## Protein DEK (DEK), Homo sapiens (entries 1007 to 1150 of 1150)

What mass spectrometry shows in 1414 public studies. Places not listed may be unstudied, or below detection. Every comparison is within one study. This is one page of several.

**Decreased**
• palbociclib (7 days) vs DMSO, serum-free medium for the last 24 h, in human MDA-MB-231 breast cancer cells: 2.4× (n=3)
• doxycycline-induced EWSR1-FLI1 knockdown vs untreated, in human MHH-ES-1 Ewing sarcoma cells with doxycycline-inducible EWSR1-FLI1 shRNA: 1.8× (n=3)
• differentiation time point 10 vs time point 1, in human iPSC-derived patterned motor neurons: 2× (n=2)
• IGF1 supplementation vs none, day 5 of differentiation, in primary human myotubes differentiated in culture from skeletal muscle myoblasts in serum-free medium: 1.7× (n=4)
• IGF1 supplementation vs none, day 7 of differentiation, in primary human myotubes differentiated in culture from skeletal muscle myoblasts in serum-free medium: 1.7× (n=4)
• IGF1 supplementation vs none, day 8 of differentiation, in primary human myotubes differentiated in culture from skeletal muscle myoblasts in serum-free medium: 2.3× (n=4)
• IGF1 supplementation vs none, day 9 of differentiation, in primary human myotubes differentiated in culture from skeletal muscle myoblasts in serum-free medium: 1.9× (n=4); this study has 2 more such comparisons
• 3D neurosphere culture vs 2D monolayer culture, in iPSC-derived neural stem cells from human donors: 1.5× (n=5)
• PC3 prostate cancer cells vs benign RWPE-1 cells, both in MEM, in human PC3 prostate cancer cells vs human RWPE-1 benign prostate epithelial cells: 2.5× (n=3)
• late-stage vs early-stage model, in bioprinted 3D vascularized placenta barrier tissue models made from primary human trophoblasts and stroma cells: 1.7× (n=3)
• day 3 vs day 0 of neuronal induction, 2D culture, in human ReNcell neural stem cells differentiated into neurons: 1.4× (n=2)
• day 8 vs day 0 of neuronal induction, 2D culture, in human ReNcell neural stem cells differentiated into neurons: 1.9× (n=2)
• day 18 vs day 0 of neuronal induction, 2D culture, in human ReNcell neural stem cells differentiated into neurons: 2.2× (n=2)
• day 3 vs day 0 of neuronal induction, 3D culture, in human ReNcell neural stem cells differentiated into neurons: 1.4× (n=2); this study has 2 more such comparisons
• palbociclib 6 days vs 2 days, in human RPE1 cells arrested in G1 with palbociclib: 1.4× (n=3)
• palbociclib alone (enlarged) vs palbociclib plus Torin1 for 6 days, in human RPE1 cells arrested in G1 with palbociclib: 1.3× (n=3)
• heterozygous USP7 knockout vs wild type, differentiated, in human SH-SY5Y neuroblastoma cells: 1.5× (n=3)
• FT671 vs DMSO, undifferentiated, in human SH-SY5Y neuroblastoma cells: 1.6× (n=3)
• retinoic acid in 10% FBS for 6 days vs undifferentiated, in human SH-SY5Y neuroblastoma cells: 1.6× (n=3)
• differentiation for 10 days vs undifferentiated, wild type, in human SH-SY5Y neuroblastoma cells: 2.5× (n=3)
• 2 days after wounding vs 1 day after wounding, in full-thickness skin biopsies from leg wounds of healthy older adults: 1.5× (n=14)
• 7 days after wounding vs 1 day after wounding, in full-thickness skin biopsies from leg wounds of healthy older adults: 1.4× (n=14)
• PMA-differentiated M0 macrophages vs undifferentiated THP-1 monocytes, in PMA-differentiated human THP-1 macrophages vs human THP-1 cells: 1.9× (n=3)
• aging vs control, in human WI-38 fibroblast cells: 2.6×

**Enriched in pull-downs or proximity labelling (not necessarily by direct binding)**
• HA-SARS-CoV ORF9b pull-down vs control pull-down, in anti-HA pull-downs from human A549 cells expressing HA-tagged viral proteins: 3.1× (n=4)
• TCL1A antibody pull-down vs IgG isotype control, in immunoprecipitates from human chronic lymphocytic leukemia cells vs immunoprecipitates from human B-cell lysates: 6.7× (n=3)
• PHB2-BirA*-Flag pull-down vs BirA*-Flag alone, in streptavidin pull-downs from human cultured cells expressing BirA*-Flag fusions: 3.2× (n=3)
• LNA phosphorothioate SSO pull-down vs beads alone, in streptavidin bead pull-downs from lysates of differentiated human KM571 muscle cells: 6.2× (n=3)
• x-alk-IAA probe with UV vs DMSO vehicle, in neutravidin pull-downs of clicked probe-labeled proteins from human epithelial cancer cells: 3× (n=4)
• anti-p62 immunoprecipitation vs IgG control, tetrasomy 5 cells with bafilomycin A1, in immunoprecipitates from human HCT116 colon carcinoma cells: 2.3× (n=4)
• UTP4-GFP pull-down vs control, in anti-GFP pull-downs from human HCT116 cells: 3.3× (n=3)
• eGFP-FAN1 pull-down vs parental cells without GFP-FAN1, in GFP-Trap pull-downs from nuclear-enriched extracts of human HEK293 Flp-In T-REx cells: 19× (n=4)
• AMP-Rlig1 pull-down vs bead control, menadione-treated cells, in pull-downs with recombinant AMP-Rlig1 from lysates of human HEK293 Rlig1-knockout cells vs pull-downs with beads alone from lysates of human HEK293 Rlig1-knockout cells: 5.7× (n=3)
• K57A-Rlig1 pull-down vs bead control, menadione-treated cells, in pull-downs with recombinant K57A-Rlig1 from lysates of human HEK293 Rlig1-knockout cells vs pull-downs with beads alone from lysates of human HEK293 Rlig1-knockout cells: 5.2× (n=3)
• hydroxylamine-treated (S-palmitoylated protein enrichment) vs no hydroxylamine control, in acyl-biotin exchange streptavidin pull-downs from human HEK293 cells: 15× (n=4)
• BmTyr with Cu labeling vs untransfected, in human HEK293T cells, nucleus proximity-labeling samples: 20× (n=3)
• ZBTB11-GFP pull-down vs GFP alone, in anti-GFP chromatin pull-downs from human HEK293T cells with doxycycline-induced GFP-tagged protein: quantified only in ZBTB11-GFP (n=2)
• ZBTB7A-GFP pull-down vs GFP alone, in anti-GFP chromatin pull-downs from human HEK293T cells with doxycycline-induced GFP-tagged protein: quantified only in ZBTB7A-GFP (n=2)
• GFP-TRIB2 pull-down vs GFP alone, in anti-GFP pull-downs from human HEK293T cells transiently expressing GFP-fusion proteins: 5.3× (n=3)
• 3xFLAG-DIDO1 pull-down vs empty vector, in anti-FLAG pull-downs from human HEK293T cells transiently transfected with 3xFLAG constructs: 120× (n=3)
• 3xFLAG-DIDO2 pull-down vs empty vector, in anti-FLAG pull-downs from human HEK293T cells transiently transfected with 3xFLAG constructs: 76× (n=3)
• 3xFLAG-DIDO3 pull-down vs empty vector, in anti-FLAG pull-downs from human HEK293T cells transiently transfected with 3xFLAG constructs: 43× (n=3)
• 3xFLAG-DIDO3 ΔSPOC pull-down vs empty vector, in anti-FLAG pull-downs from human HEK293T cells transiently transfected with 3xFLAG constructs: 39× (n=3)
• nucleosome pull-down vs empty beads, in streptavidin-bead pull-downs from human HEK293T cell lysate: 21× (n=3)
• chromatosome (unmodified H1.2) pull-down vs empty beads, in streptavidin-bead pull-downs from human HEK293T cell lysate: 14× (n=3)
• CEP70 CC1-2 fragment pull-down vs RAF1 control pull-down, in anti-FLAG pull-downs from human HEK293T cells transfected with N-terminal Strep-Flag-tagged constructs: quantified only in CEP70 CC1-2 (n=6)
• GFP-WDFY2 pull-down vs GFP alone, in GFP-Trap pull-downs from human hTERT-RPE1 cells stably expressing GFP-WDFY2 vs GFP-Trap pull-downs from human hTERT-RPE1 cells stably expressing GFP: 3× (n=3)
• MYB ChIP vs IgG ChIP, both DMSO-treated, in ChIP pull-downs of crosslinked chromatin from human Jurkat cells: 2.3× (n=4)
• anti-ER pull-down vs rabbit IgG, both DMSO-treated, in RIME pull-downs from human MCF7 cells: 3× (n=4)
• DDR1 pY484 phosphopeptide pull-down vs blocked beads, in pull-downs from a mixed lysate of human Jurkat, MCF-7, MV4-11 and SK-N-BE2 cells: 3.7× (n=14, technical repeats)
• Flag-VHL pull-down vs control pull-down, in anti-FLAG pull-downs from human RCC4 cells: 2.2× (n=3)
• OB-b3 probe vs parent compound OB-b alone, in streptavidin-type (NeutrAvidin) enrichment of probe-labelled proteins from human SJSA-1 cells: quantified only in probe (n=4)
• probe PP-2 vs parent compound without probe, in biotin-neutravidin enrichments of photo-crosslinked, clicked proteins from human SJSA-1 osteosarcoma cells: quantified only in probe (n=4)
• UVC-irradiated EdU-labelled vs non-irradiated EdU-labelled, in anti-EdU/streptavidin pull-downs of repaired chromatin from hTert-immortalised human skin fibroblasts: 2.8× (n=3)
• UVC-irradiated EdU-labelled vs UVC-irradiated unlabelled, in anti-EdU/streptavidin pull-downs of repaired chromatin from hTert-immortalised human skin fibroblasts: 2.4× (n=3)
• poly(I:C) vs poly(C), in nucleic acid affinity pull-downs from lysates of human THP-1 cells: 16× (n=4)
• EdU-labelled nascent chromatin capture vs no-EdU control, in EdU-labelled nascent chromatin captured by iPOC from human U2OS cells: 5.2× (n=6)
• MXP probe pull-down vs DMSO beads, in pull-downs from lysates of BRCA1-corrected human UWB1.289 ovarian cancer cells: quantified only in Corrected MXP (n=2)
• MXP probe pull-down vs negative-control probe MXP-NC, in pull-downs from lysates of BRCA1-corrected human UWB1.289 ovarian cancer cells: quantified only in Corrected MXP (n=2)

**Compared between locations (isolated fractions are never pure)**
• late vs early endosomes, infected without amphotericin B, in Homo sapiens A549 cells: 1.6× higher (n=3)
• primary adipocytes vs stromal vascular fraction, in Homo sapiens: 5× lower (n=7)
• CAF secretome vs colorectal cancer cell secretome, in Homo sapiens culture medium: 1.5× lower (n=9)
• cancer-associated fibroblasts vs cancer cell lines, in Homo sapiens: 1.8× lower (n=3)
• nucleus vs cytosol, resting cells, in Homo sapiens CD4+ T cells: 3.8× higher (n=3)
• cortical plate vs ventricular zone, in microdissected layers of human developing neocortex: 2.3× lower (n=4, technical repeats)
• nucleus vs cytoplasm in mock-infected cells, in Homo sapiens cultured cells: 41× higher (n=4)
• supermeres vs extracellular vesicle pellet, 3D culture, in conditioned medium of human DiFi colorectal cancer cells: quantified only in EV pellet 3D (n=3)
• embryonic stem cells vs foreskin fibroblasts, in Homo sapiens: 2.1× higher (n=3)
• fibroblastic foci vs IPF alveoli, in laser-capture microdissected formalin-fixed lung tissue from humans: 4.5× higher (n=12)
• fibroblasts vs iPSCs, in Homo sapiens: 1.4× lower (n=3)
• foreskin fibroblasts vs H9 embryonic stem cells, in Homo sapiens: 1.7× lower (n=3)
• foreskin fibroblasts vs HS980 embryonic stem cells, in Homo sapiens: 1.9× lower (n=3)
• nuclear vs cytoplasmic fraction, mock-infected, in Homo sapiens foreskin fibroblasts: 2.4× lower (n=3)
• immortalized HCMEC/D3 cells vs primary HBMVEC, in Homo sapiens: 1.7× higher (n=3)
• nuclear fraction vs cytoplasmic fraction, in Homo sapiens HEK293F cells: 3× higher (n=4)
• HepG2 cells vs PH5CH hepatocytes, in Homo sapiens: 1.9× lower (n=3)
• Huh-7 Lunet hepatoma cells vs HEK293 cells, in Homo sapiens: 1.7× lower (n=4)
• HUVECs vs iPSCs, in Homo sapiens: 4.9× lower (n=3)
• neurites vs somata, wild-type ZNF804A, in Homo sapiens iPSC-derived cortical neurons: 2.3× lower (n=5)
• CD44-negative GLAST-negative oligodendrocyte-like cells vs CD44-positive GLAST-positive astrocyte-like cells, in sorted cells of the IDH1-mutant astrocytoma-derived line LGG275 after growth factor withdrawal: 2.6× higher (n=3)
• liver sinusoidal endothelial cells vs hepatocytes, in Homo sapiens: 1.7× higher (n=3)
• low-density vs normal-density neutrophils, both from G-CSF-treated donors, in Homo sapiens: 2× lower (n=6)
• MoVes vs small EVs, in extracellular vesicles from human MDA-MB-231 breast cancer cells: 9.1× lower (n=3)
• nucleus vs whole cell input, in human neural stem cells: 5.4× higher (n=4)
• nucleus vs cytosol, in human neural stem cells: 20× higher (n=4)
• hSYN1::dTomato+ neurons vs SOX2::EGFP+ progenitors at day 60, in Homo sapiens: 1.4× lower (n=3)
• hSYN1::dTomato+ neurons vs SOX2::EGFP+ progenitors at day 90, in Homo sapiens: 1.4× lower (n=3)
• stroma vs tumor epithelium, in Homo sapiens: 2.2× lower (n=15)
• SCC-25 cells vs HSC-6 cells, in Homo sapiens: 2.1× lower (n=3)
• small extracellular vesicles vs cell lysate, in human SW480 colorectal cancer cells: quantified only in SW480 lysate (n=3)
• small membrane-bound remnants vs cell lysate, in human SW480 colorectal cancer cells: 3× lower (n=3)
• small membrane-bound remnants vs cell lysate, in human SW620 colorectal cancer cells: quantified only in SW620 lysate (n=3)
• whole adipose tissue vs stromal vascular fraction, in Homo sapiens: 2.9× lower (n=7)

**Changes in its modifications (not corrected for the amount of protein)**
• K278 acetylation (P35659): MS-275 (3 µM, 24 h) vs untreated, in human HAP1 cells: 1.4× higher (n=3)
• K291 acetylation (P35659): MS-275 (3 µM, 24 h) vs untreated, in human HAP1 cells: 2.3× higher (n=3)
• S122 phosphorylation (P35659): 30 min anti-IgM stimulation vs unstimulated, both with DMSO solvent, in human BL-2 Burkitt lymphoma cells: 2.6× higher (n=2)
• S210 phosphorylation (P35659): 30 min anti-IgM stimulation vs unstimulated, both with DMSO solvent, in human BL-2 Burkitt lymphoma cells: 3× lower (n=2)
• S210 phosphorylation (P35659): MRTX1257 (24 h) vs DMSO, in human MIA PaCa-2 pancreatic cancer cells: 2.3× lower (n=4)
• S210 phosphorylation (P35659): USP7 inhibitor (2 h) vs untreated, in human retinal pigment epithelial cells: 1.4× lower (n=3)
• S210 phosphorylation (P35659): USP7 inhibitor (4 h) vs untreated, in human retinal pigment epithelial cells: 1.5× lower (n=2)
• S210 phosphorylation (P35659): okadaic acid vs untreated, in human retinal pigment epithelial cells: 1.9× higher (n=3)
• S210 phosphorylation (P35659): LB-100 (4 µM, 12 h) vs untreated, in human SW-480 colorectal adenocarcinoma cells: 4.9× higher (n=4)
• S288 phosphorylation (P35659): vvDD-IL2 vaccinia virus infection vs mock, in human PANC-1 pancreatic carcinoma cells: 1.6× lower (n=4)
• S303 phosphorylation (P35659): LB-100 (4 µM, 12 h) vs untreated, in human SW-480 colorectal adenocarcinoma cells: 1.5× lower (n=4)
• S306 phosphorylation (P35659): z-VAD-FMK added to carfilzomib vs carfilzomib alone, in human MM.1S multiple myeloma cells: 4.9× lower (n=3)
• S306 phosphorylation (P35659): cisplatin for 24 h vs untreated, V5-CT45 cells, in human OVCAR5 ovarian cancer cells: 3.1× higher (n=4)
• S306 phosphorylation (P35659): DYRK1A(WT)-SFB overexpression vs parental, in human RPE-1 retinal pigment epithelial cells: 2.3× lower (n=4)
• S306 phosphorylation (P35659): kinase-dead DYRK1A(K188R)-SFB vs wild-type DYRK1A-SFB overexpression, in human RPE-1 retinal pigment epithelial cells: 2× higher (n=4)
• S306 phosphorylation (P35659): ETC-159 (56 h) vs vehicle, in orthotopic xenograft tumours of human HPAF-II pancreatic cancer cells in NSG mice: 1.7× lower (n=5)
• S307 phosphorylation (P35659): z-VAD-FMK added to carfilzomib vs carfilzomib alone, in human MM.1S multiple myeloma cells: 5.5× lower (n=3)
• S307 phosphorylation (P35659): cisplatin for 24 h vs untreated, V5-CT45 cells, in human OVCAR5 ovarian cancer cells: 2.8× higher (n=4)
• S307 phosphorylation (P35659): MRTX1257 (72 h) vs DMSO, in human SW837 colorectal cancer cells: 3× higher (n=4)
• S307 phosphorylation (P35659): ETC-159 (56 h) vs vehicle, in orthotopic xenograft tumours of human HPAF-II pancreatic cancer cells in NSG mice: 1.8× lower (n=5)
• S32 phosphorylation (P35659): FGF4 (1 h) vs untreated, in human MCF-7 breast cancer cells: 3× lower (n=3)
• S32 phosphorylation (P35659): okadaic acid vs untreated, in human retinal pigment epithelial cells: 1.5× lower (n=3)
• S32 phosphorylation (P35659): DYRK1B-SFB overexpression (doxycycline, 36 h) vs DYRK1B control line, in human RPE1 epithelial cells: 1.3× lower (n=2)
• S32 phosphorylation (P35659): kinase-dead DYRK1A(K188R)-SFB vs wild-type DYRK1A-SFB overexpression, in human RPE-1 retinal pigment epithelial cells: 2.2× higher (n=4)
• S32 phosphorylation (P35659): 2 µM rosiglitazone vs solvent control, in differentiated human SGBS adipocytes at day 12: 2× higher (n=4)
• S32 phosphorylation (P35659): differentiated adipocytes (solvent) vs preadipocytes, in differentiated human SGBS adipocytes at day 12 vs human SGBS preadipocytes: 6.3× lower (n=4)
• S32 phosphorylation (P35659): LB-100 (4 µM, 12 h) vs untreated, in human SW-480 colorectal adenocarcinoma cells: 1.6× higher (n=4)
• S4 phosphorylation (P35659): TNF (3 h) vs DMSO vehicle, in human U937 cells (control clones): 6.9× higher (n=7)
• S4 phosphorylation (P35659): TNF plus Smac mimetic plus IDN-6556 vs TNF plus Smac mimetic (3 h), in human U937 cells (control clones): 10× lower (n=7)
• S51 phosphorylation (P35659): hypoxia and glucose deprivation vs normoxia and glucose-replete, in human 5637 bladder cancer cells: quantified only in 5637 normoxia (n=3)
• S51 phosphorylation (P35659): Salmonella infection (2 h) vs uninfected, in human HCT116 cells: 1.6× lower (n=3)
• S51 phosphorylation (P35659): activation for 6 h vs unstimulated, in human Jurkat T cells: 1.6× lower (n=3)
• S51 phosphorylation (P35659): MRTX1257 (24 h) vs DMSO, in human MIA PaCa-2 pancreatic cancer cells: 2.3× lower (n=4)
• S51 phosphorylation (P35659): cisplatin for 24 h vs untreated, V5-CT45 cells, in human OVCAR5 ovarian cancer cells: 2.3× lower (n=4)
• S51 phosphorylation (P35659): vvDD-IL2 vaccinia virus infection vs mock, in human PANC-1 pancreatic carcinoma cells: 2.1× lower (n=4)
• S51 phosphorylation (P35659): copanlisib (24 h) vs vehicle control (24 h), in human pancreatic ductal adenocarcinoma cells: 1.9× lower (n=3)
• S51 phosphorylation (P35659): copanlisib plus subasumstat (24 h) vs vehicle control (24 h), in human pancreatic ductal adenocarcinoma cells: 1.7× lower (n=3)
• S51 phosphorylation (P35659): DYRK1B-SFB overexpression (doxycycline, 36 h) vs DYRK1B control line, in human RPE1 epithelial cells: 2.4× lower (n=2)
• S51 phosphorylation (P35659): LB-100 (4 µM, 12 h) vs untreated, in human SW-480 colorectal adenocarcinoma cells: 2.2× higher (n=4)
• S51 phosphorylation (P35659): MRTX1257 (24 h) vs DMSO, in human SW837 colorectal cancer cells: 1.5× lower (n=4)
• S51 phosphorylation (P35659): MRTX1257 (72 h) vs DMSO, in human SW837 colorectal cancer cells: 3.9× lower (n=4)
• S51 phosphorylation (P35659): 10 µM ALGERNON (72 h) vs untreated, in human U251 glioblastoma cells: 1.6× higher (n=4)
• S71 phosphorylation (P35659): 10% serum (10 min) vs untreated, in human BT-474 cells: 13× lower (n=4)
• T13 phosphorylation (P35659): MRTX1257 (24 h) vs DMSO, in human NCI-H358 lung cancer cells: 1.3× higher (n=4)
• T13 phosphorylation (P35659): activation for 15 min vs unstimulated, in human Jurkat T cells: 4.3× higher (n=3)
• T13 phosphorylation (P35659): activation for 6 h vs unstimulated, in human Jurkat T cells: 2.7× higher (n=3)
• T13 phosphorylation (P35659): activation for 18 h vs unstimulated, in human Jurkat T cells: 3.7× higher (n=3)
• T13 phosphorylation (P35659): DYRK1B-SFB overexpression (doxycycline, 36 h) vs DYRK1B control line, in human RPE1 epithelial cells: 1.5× lower (n=2)
• T13 phosphorylation (P35659): DYRK1A(WT)-SFB overexpression vs parental, in human RPE-1 retinal pigment epithelial cells: 2.6× lower (n=4)
• T13 phosphorylation (P35659): kinase-dead DYRK1A(K188R)-SFB vs wild-type DYRK1A-SFB overexpression, in human RPE-1 retinal pigment epithelial cells: 4.3× higher (n=4)
• T13 phosphorylation (P35659): 4 days vs 0 min of differentiation, in human pluripotent stem cells differentiating into cerebral organoids: 1.4× higher (n=4)